== Proteins co-purifying with PirC-mCitrine from nitrogen-starved Synechocystis sp. PCC 6803 ==

PirC (Sll0944) is a small regulatory protein in the cyanobacterium Synechocystis sp. PCC 6803. It binds either the signalling protein PII or 3-phosphoglycerate mutase (PGAM), the enzyme that routes newly fixed carbon from 3-phosphoglycerate into lower glycolysis. Cells whose native PirC was replaced by a PirC-mCitrine fusion were starved of nitrogen for 24 hours and lysed in a buffer containing ATP and 2-oxoglutarate. The fusion was captured on GFP-Trap beads and compared with material bound to control beads carrying no antibody.

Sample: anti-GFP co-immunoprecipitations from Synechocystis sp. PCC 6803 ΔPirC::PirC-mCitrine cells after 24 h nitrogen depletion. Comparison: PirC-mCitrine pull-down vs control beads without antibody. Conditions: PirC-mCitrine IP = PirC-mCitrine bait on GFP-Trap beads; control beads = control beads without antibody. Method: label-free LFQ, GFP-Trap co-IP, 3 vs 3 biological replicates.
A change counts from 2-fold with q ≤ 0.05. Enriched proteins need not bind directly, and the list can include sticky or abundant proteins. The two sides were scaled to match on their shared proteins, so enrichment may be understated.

Of 772 proteins tested, 3 were enriched.

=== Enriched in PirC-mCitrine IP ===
2,3-bisphosphoglycerate-independent phosphoglycerate mutase (gpmI) [180×, 3/3 agree, q=8e-07]
fusion protein (sll0944m-Citrine) [59×, 3/3 agree, q=3e-07]
Carboxysome shell protein CcmP (ccmP) [44×, 3/3 agree, q=0.0003]

The phosphoglycerate mutase GpmI is the most strongly enriched protein, well ahead of the PirC-mCitrine bait itself, which fits PirC acting as a direct PGAM inhibitor. High 2-oxoglutarate in the lysis buffer is expected to release PirC from PII, favouring the PGAM complex. The carboxysome shell protein CcmP also co-purifies, and these pull-downs cannot tell whether that is a direct contact.